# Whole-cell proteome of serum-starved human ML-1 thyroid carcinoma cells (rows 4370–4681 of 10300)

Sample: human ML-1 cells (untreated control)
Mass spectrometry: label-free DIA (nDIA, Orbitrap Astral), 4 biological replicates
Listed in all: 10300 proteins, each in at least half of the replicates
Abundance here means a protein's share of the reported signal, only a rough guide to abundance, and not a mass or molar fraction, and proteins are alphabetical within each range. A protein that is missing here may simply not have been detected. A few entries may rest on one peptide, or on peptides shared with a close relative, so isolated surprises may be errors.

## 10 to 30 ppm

| gene name | protein name |
| --- | --- |
| AAGAB | Alpha- and gamma-adaptin-binding protein p34 |
| ABCB10 | ATP-binding cassette sub-family B member 10, mitochondrial |
| ABCC11 | ATP-binding cassette sub-family C member 11 |
| ABHD16A | Phosphatidylserine lipase ABHD16A |
| ACOX2 | Peroxisomal acyl-coenzyme A oxidase 2 |
| ACYP1 | Acylphosphatase-1 |
| AGAP3 | Arf-GAP with GTPase, ANK repeat and PH domain-containing protein 3 |
| AKAP8L | A-kinase anchor protein 8-like |
| ALDH3B1 | Aldehyde dehydrogenase family 3 member B1 |
| ALG3 | Dol-P-Man:Man(5)GlcNAc(2)-PP-Dol alpha-1,3-mannosyltransferase |
| ALPG | Alkaline phosphatase, germ cell type |
| ANAPC1 | Anaphase-promoting complex subunit 1 |
| ANAPC5 | Anaphase-promoting complex subunit 5 |
| ANKRD28 | Serine/threonine-protein phosphatase 6 regulatory ankyrin repeat subunit A |
| ANLN | Anillin |
| AP4E1 | AP-4 complex subunit epsilon-1 |
| APOBEC3F | DNA dC->dU-editing enzyme APOBEC-3F |
| APPL2 | DCC-interacting protein 13-beta |
| ARB2A | Cotranscriptional regulator ARB2A |
| ARHGAP12 | Rho GTPase-activating protein 12 |
| ARSA | Arylsulfatase A |
| ARSB | Arylsulfatase B |
| ASCC1 | Activating signal cointegrator 1 complex subunit 1 |
| ATF7IP | Activating transcription factor 7-interacting protein 1 |
| ATP11C | Phospholipid-transporting ATPase IG |
| ATP9A | Probable phospholipid-transporting ATPase IIA |
| AURKC | Aurora kinase C |
| BAIAP2L1 | BAR/IMD domain-containing adapter protein 2-like 1 |
| BCKDHB | 2-oxoisovalerate dehydrogenase subunit beta, mitochondrial |
| BET1L | BET1-like protein |
| BPTF | Nucleosome-remodeling factor subunit BPTF |
| BUD23 | 18S rRNA (guanine-N(7))-methyltransferase |
| C15orf40 | UPF0235 protein C15orf40 |
| CAB39L | Calcium-binding protein 39-like |
| CAMSAP2 | Calmodulin-regulated spectrin-associated protein 2 |
| CAND2 | Cullin-associated NEDD8-dissociated protein 2 |
| CARMIL1 | F-actin-uncapping protein LRRC16A |
| CCDC137 | Coiled-coil domain-containing protein 137 |
| CDC42EP3 | Cdc42 effector protein 3 |
| CDKAL1 | Threonylcarbamoyladenosine tRNA methylthiotransferase |
| CHAC2 | Glutathione-specific gamma-glutamylcyclotransferase 2 |
| CHCHD10 | Coiled-coil-helix-coiled-coil-helix domain-containing protein 10, mitochondrial |
| CHCHD4 | Mitochondrial intermembrane space import and assembly protein 40 |
| CHMP6 | Charged multivesicular body protein 6 |
| CHPF2 | Chondroitin sulfate glucuronyltransferase |
| CIT | Citron Rho-interacting kinase |
| CLDN1 | Claudin-1 |
| CLDN3 | Claudin-3 |
| COA1 | Cytochrome c oxidase assembly factor 1 homolog |
| COA7 | Cytochrome c oxidase assembly factor 7 |
| COL1A1 | Collagen alpha-1(I) chain |
| COL2A1 | Collagen alpha-1(II) chain |
| CRELD2 | Protein disulfide isomerase CRELD2 |
| CSNK1E | Casein kinase I isoform epsilon |
| CTDP1 | RNA polymerase II subunit A C-terminal domain phosphatase |
| CTHRC1 | Collagen triple helix repeat-containing protein 1 |
| CTU2 | Cytoplasmic tRNA 2-thiolation protein 2 |
| CUX2 | Homeobox protein cut-like 2 |
| CWC15 | Spliceosome-associated protein CWC15 homolog |
| CYP20A1 | Cytochrome P450 20A1 |
| CYTH2 | Cytohesin-2 |
| D2HGDH | D-2-hydroxyglutarate dehydrogenase, mitochondrial |
| DAGLB | Diacylglycerol lipase-beta |
| DCLK3 | Serine/threonine-protein kinase DCLK3 |
| DDX51 | ATP-dependent RNA helicase DDX51 |
| DGCR8 | Microprocessor complex subunit DGCR8 |
| DHRS1 | Dehydrogenase/reductase SDR family member 1 |
| DHRSX | Polyprenol dehydrogenase |
| DHTKD1 | 2-oxoadipate dehydrogenase complex component E1 |
| DMD | Dystrophin |
| DNAJC1 | DnaJ homolog subfamily C member 1 |
| DPCD | Protein DPCD |
| DPY19L1 | Protein C-mannosyl-transferase DPY19L1 |
| DSP | Desmoplakin |
| DVL2 | Segment polarity protein dishevelled homolog DVL-2 |
| EDEM3 | ER degradation-enhancing alpha-mannosidase-like protein 3 |
| EHBP1 | EH domain-binding protein 1 |
| ELOVL1 | Very long chain fatty acid elongase 1 |
| EPB41L1 | Band 4.1-like protein 1 |
| EPS8 | Epidermal growth factor receptor kinase substrate 8 |
| ERCC2 | General transcription and DNA repair factor IIH helicase subunit XPD |
| ERCC3 | General transcription and DNA repair factor IIH helicase/translocase subunit XPB |
| ERG28 | Ergosterol biosynthetic protein 28 homolog |
| EVPL | Envoplakin |
| FAM32A | Protein FAM32A |
| FCF1 | rRNA-processing protein FCF1 homolog |
| FDX1 | Adrenodoxin, mitochondrial |
| FIBP | Acidic fibroblast growth factor intracellular-binding protein |
| FKBP5 | Peptidyl-prolyl cis-trans isomerase FKBP5 |
| FNBP1L | Formin-binding protein 1-like |
| FRMD8 | FERM domain-containing protein 8 |
| FTH1 | Ferritin heavy chain |
| GCHFR | GTP cyclohydrolase 1 feedback regulatory protein |
| GEMIN6 | Gem-associated protein 6 |
| GGPS1 | Geranylgeranyl pyrophosphate synthase |
| GIT2 | ARF GTPase-activating protein GIT2 |
| GOLGA4 | Golgin subfamily A member 4 |
| GRK2 | Beta-adrenergic receptor kinase 1 |
| GTF2A1 | Transcription initiation factor IIA subunit 1 |
| GTF2E1 | General transcription factor IIE subunit 1 |
| GTPBP6 | Putative GTP-binding protein 6 |
| GULP1 | PTB domain-containing engulfment adapter protein 1 |
| H2AC18 | Histone H2A type 2-A |
| HDAC3 | Histone deacetylase 3 |
| HDAC5 | Histone deacetylase 5 |
| HECTD3 | E3 ubiquitin-protein ligase HECTD3 |
| HMG20A | High mobility group protein 20A |
| HMGN5 | High mobility group nucleosome-binding domain-containing protein 5 |
| HMOX1 | Heme oxygenase 1 |
| HPF1 | Histone PARylation factor 1 |
| IBA57 | Iron-sulfur cluster assembly factor IBA57, mitochondrial |
| IGF2BP1 | Insulin-like growth factor 2 mRNA-binding protein 1 |
| INIP | SOSS complex subunit C |
| INPP1 | Inositol polyphosphate 1-phosphatase |
| INTS2 | Integrator complex subunit 2 |
| INTS5 | Integrator complex subunit 5 |
| INTS6 | Integrator complex subunit 6 |
| INTS8 | Integrator complex subunit 8 |
| IRF2BP1 | Interferon regulatory factor 2-binding protein 1 |
| ISCA1 | Iron-sulfur cluster assembly 1 homolog, mitochondrial |
| KCNAB2 | Voltage-gated potassium channel subunit beta-2 |
| KCT2 | Keratinocyte-associated transmembrane protein 2 |
| KCTD5 | BTB/POZ domain-containing protein KCTD5 |
| KNOP1 | Lysine-rich nucleolar protein 1 |
| LAMC3 | Laminin subunit gamma-3 |
| LDLRAP1 | Low density lipoprotein receptor adapter protein 1 |
| LEO1 | RNA polymerase-associated protein LEO1 |
| LPCAT4 | Lysophospholipid acyltransferase LPCAT4 |
| LSR | Lipolysis-stimulated lipoprotein receptor |
| MALT1 | Mucosa-associated lymphoid tissue lymphoma translocation protein 1 |
| MCOLN3 | Mucolipin-3 |
| MDC1 | Mediator of DNA damage checkpoint protein 1 |
| MGST2 | Microsomal glutathione S-transferase 2 |
| MICU1 | Calcium uptake protein 1, mitochondrial |
| MICU2 | Calcium uptake protein 2, mitochondrial |
| MLH1 | DNA mismatch repair protein Mlh1 |
| MLLT1 | Protein ENL |
| MPP1 | 55 kDa erythrocyte membrane protein |
| MRTFB | Myocardin-related transcription factor B |
| MTERF4 | Transcription termination factor 4, mitochondrial |
| MTFP1 | Mitochondrial fission process protein 1 |
| MTG1 | Mitochondrial ribosome-associated GTPase 1 |
| MTMR6 | Phosphatidylinositol-3,5-bisphosphate 3-phosphatase MTMR6 |
| MYO9B | Unconventional myosin-IXb |
| NAA35 | N-alpha-acetyltransferase 35, NatC auxiliary subunit |
| NAF1 | H/ACA ribonucleoprotein complex non-core subunit NAF1 |
| NAGLU | Alpha-N-acetylglucosaminidase |
| NCKIPSD | NCK-interacting protein with SH3 domain |
| NDUFA1 | NADH dehydrogenase [ubiquinone] 1 alpha subcomplex subunit 1 |
| NDUFB7 | NADH dehydrogenase [ubiquinone] 1 beta subcomplex subunit 7 |
| NECAP1 | Adaptin ear-binding coat-associated protein 1 |
| NEDD4 | E3 ubiquitin-protein ligase NEDD4 |
| NEO1 | Neogenin |
| NFIC | Nuclear factor 1 C-type |
| NIBAN1 | Protein Niban 1 |
| NIPBL | Nipped-B-like protein |
| NLE1 | Notchless protein homolog 1 |
| NMRAL1 | NmrA-like family domain-containing protein 1 |
| NR3C1 | Glucocorticoid receptor |
| NSMCE1 | Non-structural maintenance of chromosomes element 1 homolog |
| NSMCE3 | Non-structural maintenance of chromosomes element 3 homolog |
| NT5DC3 | 5'-nucleotidase domain-containing protein 3 |
| OSBPL5 | Oxysterol-binding protein-related protein 5 |
| OSTM1 | Osteopetrosis-associated transmembrane protein 1 |
| OTUD7B | OTU domain-containing protein 7B |
| OVCA2 | Esterase OVCA2 |
| OXR1 | Oxidation resistance protein 1 |
| PARP12 | Protein mono-ADP-ribosyltransferase PARP12 |
| PDE4D | 3',5'-cyclic-AMP phosphodiesterase 4D |
| PDE4DIP | Myomegalin |
| PDF | Peptide deformylase, mitochondrial |
| PDPK2P | Putative 3-phosphoinositide-dependent protein kinase 2 |
| PEX3 | Peroxisomal biogenesis factor 3 |
| PEX5 | Peroxisomal targeting signal 1 receptor |
| PHACTR4 | Phosphatase and actin regulator 4 |
| PHC3 | Polyhomeotic-like protein 3 |
| PHF14 | PHD finger protein 14 |
| PHLDB1 | Pleckstrin homology-like domain family B member 1 |
| PIAS2 | E3 SUMO-protein ligase PIAS2 |
| PIP4K2A | Phosphatidylinositol 5-phosphate 4-kinase type-2 alpha |
| PIP5K1A | Phosphatidylinositol 4-phosphate 5-kinase type-1 alpha |
| PLCB1 | 1-phosphatidylinositol 4,5-bisphosphate phosphodiesterase beta-1 |
| PLEKHF2 | Pleckstrin homology domain-containing family F member 2 |
| PLXNA1 | Plexin-A1 |
| PMM1 | Phosphomannomutase 1 |
| PNO1 | RNA-binding protein PNO1 |
| POGLUT2 | Protein O-glucosyltransferase 2 |
| POLD2 | DNA polymerase delta subunit 2 |
| POLE4 | DNA polymerase epsilon subunit 4 |
| POLG2 | DNA polymerase subunit gamma-2 |
| POLR3C | DNA-directed RNA polymerase III subunit RPC3 |
| POLR3D | DNA-directed RNA polymerase III subunit RPC4 |
| POLRMT | DNA-directed RNA polymerase, mitochondrial |
| POP4 | Ribonuclease P protein subunit p29 |
| PPP1R13L | RelA-associated inhibitor |
| PPP4R3B | Serine/threonine-protein phosphatase 4 regulatory subunit 3B |
| PRIM2 | DNA primase large subunit |
| PRKAR1A | cAMP-dependent protein kinase type I-alpha regulatory subunit |
| PRKD1 | Serine/threonine-protein kinase D1 |
| PRSS23 | Serine protease 23 |
| PTDSS2 | Phosphatidylserine synthase 2 |
| PTPN9 | Tyrosine-protein phosphatase non-receptor type 9 |
| PTPRA | Receptor-type tyrosine-protein phosphatase alpha |
| PVR | Poliovirus receptor |
| QRSL1 | Glutamyl-tRNA(Gln) amidotransferase subunit A, mitochondrial |
| RAB2B | Ras-related protein Rab-2B |
| RAB33B | Ras-related protein Rab-33B |
| RABAC1 | Prenylated Rab acceptor protein 1 |
| RAMAC | RNA guanine-N7 methyltransferase activating subunit |
| RANBP9 | Ran-binding protein 9 |
| RAP2C | Ras-related protein Rap-2c |
| RBBP6 | E3 ubiquitin-protein ligase RBBP6 |
| RBKS | Ribokinase |
| RBM15B | Putative RNA-binding protein 15B |
| RFK | Riboflavin kinase |
| RILPL1 | RILP-like protein 1 |
| RNF126 | E3 ubiquitin-protein ligase RNF126 |
| RNF31 | E3 ubiquitin-protein ligase RNF31 |
| RXRB | Retinoic acid receptor RXR-beta |
| SCAF11 | Protein SCAF11 |
| SDC1 | Syndecan-1 |
| SELENOF | Selenoprotein F |
| SEPTIN6 | Septin-6 |
| SFXN2 | Sideroflexin-2 |
| SFXN4 | Sideroflexin-4 |
| SLC12A9 | Solute carrier family 12 member 9 |
| SLC25A40 | Mitochondrial glutathione transporter SLC25A40 |
| SLC30A5 | Proton-coupled zinc antiporter SLC30A5 |
| SLC44A2 | Choline transporter-like protein 2 |
| SLC6A6 | Sodium- and chloride-dependent taurine transporter |
| SLX9 | Ribosome biogenesis protein SLX9 homolog |
| SMAD9 | Mothers against decapentaplegic homolog 9 |
| SMAP | Small acidic protein |
| SMARCD3 | SWI/SNF-related matrix-associated actin-dependent regulator of chromatin subfamily D member 3 |
| SP100 | Nuclear autoantigen Sp-100 |
| SPATS2 | Spermatogenesis-associated serine-rich protein 2 |
| SPG7 | Mitochondrial inner membrane m-AAA protease component paraplegin |
| SPRYD7 | SPRY domain-containing protein 7 |
| SREK1 | Splicing regulatory glutamine/lysine-rich protein 1 |
| STAG1 | Cohesin subunit SA-1 |
| STBD1 | Starch-binding domain-containing protein 1 |
| STK26 | Serine/threonine-protein kinase 26 |
| STXBP2 | Syntaxin-binding protein 2 |
| SUDS3 | Sin3 histone deacetylase corepressor complex component SDS3 |
| SUGP2 | SURP and G-patch domain-containing protein 2 |
| SUSD2 | Sushi domain-containing protein 2 |
| SUZ12 | Polycomb protein SUZ12 |
| SYNE2 | Nesprin-2 |
| SYNJ2 | Synaptojanin-2 |
| SYS1 | Protein SYS1 homolog |
| TACC1 | Transforming acidic coiled-coil-containing protein 1 |
| TACC3 | Transforming acidic coiled-coil-containing protein 3 |
| TAF9 | Transcription initiation factor TFIID subunit 9 |
| TBC1D20 | TBC1 domain family member 20 |
| TBC1D22A | TBC1 domain family member 22A |
| TBP | TATA-box-binding protein |
| TCEAL4 | Transcription elongation factor A protein-like 4 |
| TCF25 | Ribosome quality control complex subunit TCF25 |
| TDRD15 | Tudor domain-containing protein 15 |
| TERF2 | Telomeric repeat-binding factor 2 |
| TGS1 | Trimethylguanosine synthase |
| THTPA | Thiamine-triphosphatase |
| TIMM29 | Mitochondrial import inner membrane translocase subunit Tim29 |
| TMED8 | Protein TMED8 |
| TMEM41A | Transmembrane protein 41A |
| TMLHE | Trimethyllysine dioxygenase, mitochondrial |
| TOM1L1 | TOM1-like protein 1 |
| TOR1B | Torsin-1B |
| TPBG | Trophoblast glycoprotein |
| TPPP3 | Tubulin polymerization-promoting protein family member 3 |
| TRABD | TraB domain-containing protein |
| TRIM2 | Tripartite motif-containing protein 2 |
| TRIM47 | E3 ubiquitin-protein ligase TRIM47 |
| TSPYL5 | Testis-specific Y-encoded-like protein 5 |
| TTC38 | Tetratricopeptide repeat protein 38 |
| TTC39C | Tetratricopeptide repeat protein 39C |
| TTN | Titin |
| UBA7 | Ubiquitin-like modifier-activating enzyme 7 |
| UBAC1 | Ubiquitin-associated domain-containing protein 1 |
| UBP1 | Upstream-binding protein 1 |
| UCKL1 | Uridine-cytidine kinase-like 1 |
| ULBP3 | UL16-binding protein 3 |
| URB1 | Nucleolar pre-ribosomal-associated protein 1 |
| USP19 | Ubiquitin carboxyl-terminal hydrolase 19 |
| USP40 | Ubiquitin carboxyl-terminal hydrolase 40 |
| UTP11 | Probable U3 small nucleolar RNA-associated protein 11 |
| UTS2 | Urotensin-2 |
| UXS1 | UDP-glucuronic acid decarboxylase 1 |
| VMP1 | Vacuole membrane protein 1 |
| VPS41 | Vacuolar protein sorting-associated protein 41 homolog |
| VPS51 | Vacuolar protein sorting-associated protein 51 homolog |
| VWA5A | von Willebrand factor A domain-containing protein 5A |
| WARS2 | Tryptophan--tRNA ligase, mitochondrial |
| WDR13 | WD repeat-containing protein 13 |
| WDR45B | WD repeat domain phosphoinositide-interacting protein 3 |
| WDR47 | WD repeat-containing protein 47 |
| WDR48 | WD repeat-containing protein 48 |
| WIPI2 | WD repeat domain phosphoinositide-interacting protein 2 |
| WWP1 | NEDD4-like E3 ubiquitin-protein ligase WWP1 |
| XPC | DNA repair protein complementing XP-C cells |
| XRCC4 | DNA repair protein XRCC4 |
| YIPF3 | Protein YIPF3 |
| ZC2HC1A | Zinc finger C2HC domain-containing protein 1A |
| ZC3H13 | Zinc finger CCCH domain-containing protein 13 |
| ZC3H18 | Zinc finger CCCH domain-containing protein 18 |
| ZFYVE16 | Zinc finger FYVE domain-containing protein 16 |
| ZFYVE19 | Abscission/NoCut checkpoint regulator |
| ZMIZ2 | Zinc finger MIZ domain-containing protein 2 |
| ZMYM3 | Zinc finger MYM-type protein 3 |
| ZNF609 | Zinc finger protein 609 |
| ZNG1A | Zinc-regulated GTPase metalloprotein activator 1A |
| ZWILCH | Protein zwilch homolog |